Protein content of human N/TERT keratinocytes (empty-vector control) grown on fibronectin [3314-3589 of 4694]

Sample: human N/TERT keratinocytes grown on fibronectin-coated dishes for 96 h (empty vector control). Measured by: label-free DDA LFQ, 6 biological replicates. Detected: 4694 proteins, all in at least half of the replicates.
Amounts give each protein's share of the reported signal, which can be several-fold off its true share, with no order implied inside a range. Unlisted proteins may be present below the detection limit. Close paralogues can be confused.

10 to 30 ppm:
* A2ML1 – Alpha-2-macroglobulin-like protein 1
* ABCC1 – Multidrug resistance-associated protein 1
* ABRAXAS2 – BRISC complex subunit Abraxas 2
* ACBD6 – Acyl-CoA-binding domain-containing protein 6
* ADAM10 – Disintegrin and metalloproteinase domain-containing protein 10
* AFG2B – ATPase family gene 2 protein homolog B
* AIDA – Axin interactor, dorsalization-associated protein
* AJUBA – LIM domain-containing protein ajuba
* AK6 – Adenylate kinase isoenzyme 6
* AKAP13 – A-kinase anchor protein 13
* AKAP8L – A-kinase anchor protein 8-like
* ANAPC1 – Anaphase-promoting complex subunit 1
* ANAPC4 – Anaphase-promoting complex subunit 4
* APLP2 – Amyloid beta precursor like protein 2
* ARAF – Serine/threonine-protein kinase A-Raf
* ARHGAP18 – Rho GTPase-activating protein 18
* ARHGEF16 – Rho guanine nucleotide exchange factor 16
* ASMTL – Probable bifunctional dTTP/UTP pyrophosphatase/methyltransferase protein
* ASS1 – Argininosuccinate synthase
* ATG4B – Cysteine protease ATG4B
* ATP6AP1 – V-type proton ATPase subunit S1
* BABAM1 – BRISC and BRCA1-A complex member 1
* BAK1 – Bcl-2 homologous antagonist/killer
* BAZ1A – Bromodomain adjacent to zinc finger domain protein 1A
* C1orf122 – Uncharacterized protein C1orf122
* CCNB1 – G2/mitotic-specific cyclin-B1
* CCNK – Cyclin-K
* CD276 – CD276 antigen
* CD2BP2 – CD2 antigen cytoplasmic tail-binding protein 2
* CD47 – Leukocyte surface antigen CD47
* CDC40 – Pre-mRNA-processing factor 17
* CERT1 – Ceramide transfer protein
* CFDP1 – Craniofacial development protein 1
* CHMP6 – Charged multivesicular body protein 6
* CNOT7 – CCR4-NOT transcription complex subunit 7
* COG6 – Conserved oligomeric Golgi complex subunit 6
* COG8 – Conserved oligomeric Golgi complex subunit 8
* CWC15 – Spliceosome-associated protein CWC15 homolog
* DCTN5 – Dynactin subunit 5
* DDX3Y – ATP-dependent RNA helicase DDX3Y
* DDX41 – Probable ATP-dependent RNA helicase DDX41
* DEF6 – Differentially expressed in FDCP 6 homolog
* DENND10/DENND10P1 – DENN domain-containing protein 10
* DERPC – Decreased expression in renal and prostate cancer protein
* DHFR – Dihydrofolate reductase
* DHX32 – Putative pre-mRNA-splicing factor ATP-dependent RNA helicase DHX32
* DIAPH2 – Protein diaphanous homolog 2
* DMD – Dystrophin
* DNAAF10 – Dynein axonemal assembly factor 10
* DNAJB4 – DnaJ homolog subfamily B member 4
* DNAJC19 – Mitochondrial import inner membrane translocase subunit TIM14
* DNMBP – Dynamin-binding protein
* DOCK9 – Dedicator of cytokinesis protein 9
* DUS2 – tRNA-dihydrouridine(20) synthase [NAD(P)+]-like
* EEF2K – Eukaryotic elongation factor 2 kinase
* EHHADH – Peroxisomal bifunctional enzyme
* EIF2AK4 – eIF-2-alpha kinase GCN2
* EIF4E2 – Eukaryotic translation initiation factor 4E type 2
* ELMOD2 – ELMO domain-containing protein 2
* EOGT – EGF domain-specific O-linked N-acetylglucosamine transferase
* EPG5 – Ectopic P granules protein 5 homolog
* EPHX1 – Epoxide hydrolase 1
* ERAL1 – GTPase Era, mitochondrial
* ERCC4 – DNA repair endonuclease XPF
* EXOC8 – Exocyst complex component 8
* FAM169A – Soluble lamin-associated protein of 75 kDa
* FAM83G – Protein FAM83G
* FAS – Tumor necrosis factor receptor superfamily member 6
* FBXO30 – F-box only protein 30
* FBXO7 – F-box only protein 7
* FCHO2 – F-BAR domain only protein 2
* FDX1 – Adrenodoxin, mitochondrial
* FGD4 – FYVE, RhoGEF and PH domain-containing protein 4
* FKBP14 – Peptidyl-prolyl cis-trans isomerase FKBP14
* FMNL2 – Formin-like protein 2
* FMR1 – Fragile X messenger ribonucleoprotein 1
* FNDC3B – Fibronectin type III domain-containing protein 3B
* FOSL2 – Fos-related antigen 2
* FTSJ1 – tRNA (cytidine(32)/guanosine(34)-2'-O)-methyltransferase
* GADD45GIP1 – Large ribosomal subunit protein mL64
* GALK1 – Galactokinase
* GALK2 – N-acetylgalactosamine kinase
* GATC – Glutamyl-tRNA(Gln) amidotransferase subunit C, mitochondrial
* GDA – Guanine deaminase
* GGA1 – ADP-ribosylation factor-binding protein GGA1
* GHITM – Growth hormone-inducible transmembrane protein
* GLRX5 – Glutaredoxin-related protein 5, mitochondrial
* GMEB1 – Glucocorticoid modulatory element-binding protein 1
* GNB4 – Guanine nucleotide-binding protein subunit beta-4
* GOSR2 – Golgi SNAP receptor complex member 2
* GPT2 – Alanine aminotransferase 2
* GTPBP10 – GTP-binding protein 10
* H0YC42 – Tumor protein D52
* HARS2 – Histidine--tRNA ligase, mitochondrial
* HDDC2 – 5'-deoxynucleotidase HDDC2
* HDHD2 – Haloacid dehalogenase-like hydrolase domain-containing protein 2
* HELLS – Lymphoid-specific helicase
* HSPA2 – Heat shock-related 70 kDa protein 2
* HTT – Huntingtin
* IFI44 – Interferon-induced protein 44
* INPP4B – Inositol polyphosphate 4-phosphatase type II
* INTS14 – Integrator complex subunit 14
* ITGB5 – Integrin beta-5
* ITPRID2 – Protein ITPRID2
* IVNS1ABP – Influenza virus NS1A-binding protein
* JUNB – Transcription factor JunB
* KHNYN – Protein KHNYN
* KIF20B – Kinesin-like protein KIF20B
* KIF3B – Kinesin-like protein KIF3B
* KIZ – Centrosomal protein kizuna
* L2HGDH – L-2-hydroxyglutarate dehydrogenase, mitochondrial
* LEO1 – RNA polymerase-associated protein LEO1
* LRCH3 – DISP complex protein LRCH3
* LRRC41 – Leucine-rich repeat-containing protein 41
* LRRC57 – Leucine-rich repeat-containing protein 57
* MAIP1 – m-AAA protease-interacting protein 1, mitochondrial
* MBD3 – Methyl-CpG-binding domain protein 3
* MCAT – Malonyl-CoA-acyl carrier protein transacylase, mitochondrial
* MDN1 – Midasin
* METTL3 – N(6)-adenosine-methyltransferase catalytic subunit METTL3
* MICAL2 – [F-actin]-monooxygenase MICAL2
* MICAL3 – [F-actin]-monooxygenase MICAL3
* MID1IP1 – Mid1-interacting protein 1
* MLH1 – DNA mismatch repair protein Mlh1
* MOCOS – Molybdenum cofactor sulfurase
* MOCS2 – Molybdopterin synthase catalytic subunit
* MPC2 – Mitochondrial pyruvate carrier 2
* MRPL16 – Large ribosomal subunit protein uL16m
* MRPL18 – Large ribosomal subunit protein uL18m
* MRPL20 – Large ribosomal subunit protein bL20m
* MRPL21 – Large ribosomal subunit protein bL21m
* MRPL32 – Large ribosomal subunit protein bL32m
* MRPL41 – Large ribosomal subunit protein mL41
* MRPL54 – Large ribosomal subunit protein mL54
* MRPL55 – Large ribosomal subunit protein mL55
* MRPL57 – Large ribosomal subunit protein mL63
* MRPS11 – Small ribosomal subunit protein uS11m
* MRPS18C – Small ribosomal subunit protein bS18m
* MSLN – Mesothelin
* MTMR1 – Phosphatidylinositol-3-phosphate phosphatase MTMR1
* MTPAP – Poly(A) RNA polymerase, mitochondrial
* MXRA7 – Matrix-remodeling-associated protein 7
* MYD88 – Myeloid differentiation primary response protein MyD88
* MZT2A/MZT2B – Mitotic-spindle organizing protein 2A
* NARS2 – Asparaginyl-tRNA synthetase
* NBEAL2 – Neurobeachin-like protein 2
* NCS1 – Neuronal calcium sensor 1
* NDUFA2 – NADH dehydrogenase [ubiquinone] 1 alpha subcomplex subunit 2
* NDUFB8 – NADH dehydrogenase [ubiquinone] 1 beta subcomplex subunit 8, mitochondrial
* NDUFC2/NDUFC2-KCTD14 – NADH dehydrogenase [ubiquinone] 1 subunit C2
* NEDD4 – E3 ubiquitin-protein ligase NEDD4
* NEK7 – Serine/threonine-protein kinase Nek7
* NEMF – Ribosome quality control complex subunit NEMF
* NF1 – Neurofibromin
* NHSL3 – NHS-like protein 3
* NR2C2AP – Nuclear receptor 2C2-associated protein
* NT5DC2 – 5'-nucleotidase domain-containing protein 2
* NUBPL – Iron-sulfur cluster transfer protein NUBPL
* OPTN – Optineurin
* ORC5 – Origin recognition complex subunit 5
* OTUD6B – Deubiquitinase OTUD6B
* OTULIN – Ubiquitin thioesterase otulin
* OXA1L – Mitochondrial inner membrane protein OXA1L
* PACS1 – Phosphofurin acidic cluster sorting protein 1
* PAK1 – Serine/threonine-protein kinase PAK 1
* PALS2 – Protein PALS2
* PANX1 – Pannexin-1
* PARD3 – Partitioning defective 3 homolog
* PDPR – Pyruvate dehydrogenase phosphatase regulatory subunit, mitochondrial
* PEPD – Xaa-Pro dipeptidase
* PEX14 – Peroxisomal membrane protein PEX14
* PHAX – Phosphorylated adapter RNA export protein
* PIGU – GPI-anchor transamidase component PIGU
* PIK3R1 – Phosphatidylinositol 3-kinase regulatory subunit alpha
* PLCH2 – 1-phosphatidylinositol 4,5-bisphosphate phosphodiesterase eta-2
* PLSCR1 – Phospholipid scramblase 1
* POLR2D – DNA-directed RNA polymerase II subunit RPB4
* POLR2I – DNA-directed RNA polymerase II subunit RPB9
* POLR2L – DNA-directed RNA polymerases I, II, and III subunit RPABC5
* PPIL4 – Peptidyl-prolyl cis-trans isomerase-like 4
* PPP1R14C – Protein phosphatase 1 regulatory subunit 14C
* PRC1 – Protein regulator of cytokinesis 1
* PRIM1 – DNA primase small subunit
* PRPF38B – Pre-mRNA-splicing factor 38B
* PSMG3 – Proteasome assembly chaperone 3
* PTPN13 – Tyrosine-protein phosphatase non-receptor type 13
* PTPN6 – Tyrosine-protein phosphatase non-receptor type 6
* RAB35 – Ras-related protein Rab-35
* RAB4A – Ras-related protein Rab-4A
* RAB5B – Ras-related protein Rab-5B
* RASAL2 – Ras GTPase-activating protein nGAP
* RBFOX2 – RNA binding protein fox-1 homolog 2
* RBM7 – RNA-binding protein 7
* RDH13 – Retinol dehydrogenase 13
* RGS10 – Regulator of G-protein signaling 10
* RIN1 – Ras and Rab interactor 1
* RIOK1 – Serine/threonine-protein kinase RIO1
* RIOX2 – Ribosomal oxygenase 2
* RNF25 – E3 ubiquitin-protein ligase RNF25
* RPAP1 – RNA polymerase II-associated protein 1
* RPP40 – Ribonuclease P protein subunit p40
* RPS6KB1 – Ribosomal protein S6 kinase beta-1
* RRP7A – Ribosomal RNA-processing protein 7 homolog A
* RRP8 – Ribosomal RNA-processing protein 8
* SAP30BP – SAP30-binding protein
* SCARB1 – Scavenger receptor class B member 1
* SCRN2 – Secernin-2
* SEC61G – Protein transport protein Sec61 subunit gamma
* SEC62 – Translocation protein SEC62
* SELENOH – Selenoprotein H
* SERPINB13 – Serpin B13
* SERPINB3/SERPINB4 – Serpin B3
* SIGMAR1 – Sigma non-opioid intracellular receptor 1
* SLC12A2 – Solute carrier family 12 member 2
* SLC1A4 – Neutral amino acid transporter A
* SMARCA1 – SWI/SNF-related matrix-associated actin-dependent regulator of chromatin subfamily A member 1
* SNX33 – Sorting nexin-33
* SPAG7 – Sperm-associated antigen 7
* SS18 – Protein SSXT
* STAP2 – Signal-transducing adaptor protein 2
* STX4 – Syntaxin-4
* SUGP2 – SURP and G-patch domain-containing protein 2
* SVIL – Supervillin
* TAOK1 – Serine/threonine-protein kinase TAO1
* TBC1D10B – TBC1 domain family member 10B
* TCAF1 – TRPM8 channel-associated factor 1
* TDRD7 – Tudor domain-containing protein 7
* TFIP11 – Tuftelin-interacting protein 11
* TIMM8B – Mitochondrial import inner membrane translocase subunit Tim8 B
* TIMMDC1 – Complex I assembly factor TIMMDC1, mitochondrial
* TIMP1 – Metalloproteinase inhibitor 1
* TJAP1 – Tight junction-associated protein 1
* TMA16 – Translation machinery-associated protein 16
* TMEM126A – Transmembrane protein 126A
* TMEM70 – Transmembrane protein 70, mitochondrial
* TMF1 – TATA element modulatory factor
* TOM1 – Target of Myb1 membrane trafficking protein
* TOM1L2 – TOM1-like protein 2
* TPRKB – EKC/KEOPS complex subunit TPRKB
* TRA2A – Transformer-2 protein homolog alpha
* TRAF2 – TNF receptor-associated factor 2
* TRAPPC5 – Trafficking protein particle complex subunit 5
* TRIAP1 – TP53-regulated inhibitor of apoptosis 1
* TRIM16/TRIM16L – Tripartite motif-containing protein 16
* TRIM22 – E3 ubiquitin-protein ligase TRIM22
* TRIM33 – E3 ubiquitin-protein ligase TRIM33
* TRIM5 – Tripartite motif-containing protein 5
* TRIOBP – TRIO and F-actin-binding protein
* TRIR – Telomerase RNA component interacting RNase
* TSPAN6 – Tetraspanin-6
* TXLNG – Gamma-taxilin
* TXNRD2 – Thioredoxin reductase 2, mitochondrial
* UBAP1 – Ubiquitin-associated protein 1
* UBE2G2 – Ubiquitin-conjugating enzyme E2 G2
* UBE4A – Ubiquitin conjugation factor E4 A
* UBFD1 – Ubiquitin domain-containing protein UBFD1
* UBR7 – Putative E3 ubiquitin-protein ligase UBR7
* UBXN6 – UBX domain-containing protein 6
* URB1 – Nucleolar pre-ribosomal-associated protein 1
* URI1 – Unconventional prefoldin RPB5 interactor 1
* VMP1 – Vacuole membrane protein 1
* VPS26B – Vacuolar protein sorting-associated protein 26B
* VPS33B – Vacuolar protein sorting-associated protein 33B
* VPS37A – Vacuolar protein sorting-associated protein 37A
* VPS53 – Vacuolar protein sorting-associated protein 53 homolog
* WAC – WW domain-containing adapter protein with coiled-coil
* WASH3P/WASH2P – Putative WAS protein family homolog 3
* WASHC2A/WASHC2C – WASH complex subunit 2A
* WASHC2C/WASHC2A – WASH complex subunit 2C
* WASL – Actin nucleation-promoting factor WASL
* WIPI2 – WD repeat domain phosphoinositide-interacting protein 2
* WNK1 – Serine/threonine-protein kinase WNK1
* WTAP – Pre-mRNA-splicing regulator WTAP
* XIAP – E3 ubiquitin-protein ligase XIAP
* ZC3H4 – Zinc finger CCCH domain-containing protein 4
* ZC3HC1 – Zinc finger C3HC-type protein 1